Title: Multifunctional fusion protein (msrA) in Bacteroides thetaiotaomicron

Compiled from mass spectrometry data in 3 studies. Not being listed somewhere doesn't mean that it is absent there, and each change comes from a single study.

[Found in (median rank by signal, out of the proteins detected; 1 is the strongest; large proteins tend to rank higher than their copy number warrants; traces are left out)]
- cultured cells	#530 of 2000 (3 studies, 450 to 1200)
- cultured cells (Bacteroides thetaiotaomicron with Agathobacter rectalis)	#540 of 2000 (1 study)

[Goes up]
- whole cells of Bacteroides thetaiotaomicron VPI-5482; BT1221 (G6PDH) deletion vs wild type: 3.3× (n=6)
- whole cells of Bacteroides thetaiotaomicron VPI-5482; rokA (glucokinase) deletion vs wild type: 5.3× (n=5)
- whole cells of Bacteroides thetaiotaomicron VPI-5482; rokA deletion in ppGpp0 background vs ppGpp0 alone: 3.7× (n=6)

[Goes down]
- Bacteroides thetaiotaomicron VPI-5482 cultures in minimal medium; egg-white protein vs glucose as sole carbon source: 1.6× (n=3)
- Bacteroides thetaiotaomicron VPI-5482 cultures in minimal medium; soy protein vs glucose as sole carbon source: 2× (n=3)
- Bacteroides thetaiotaomicron VPI-5482 cultures in minimal medium; yeast protein vs glucose as sole carbon source: 2.3× (n=3)
- whole cells of Bacteroides thetaiotaomicron VPI-5482; ppGpp0 in rokA deletion vs rokA deletion alone: 2.7× (n=5)